Glycine max Acetyltransferase component of pyruvate dehydrogenase complex (LOC100778218)

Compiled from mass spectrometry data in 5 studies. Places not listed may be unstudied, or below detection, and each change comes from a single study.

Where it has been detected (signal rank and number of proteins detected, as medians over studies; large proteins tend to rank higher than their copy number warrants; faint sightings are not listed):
- radicle	#460 of 3100 (1 study)
- root	#1300 of 5500 (1 study)
- alternative protein food	#1200 of 4300 (1 study)
- leaf	#1300 of 4500 (2 studies, 270 to 2300)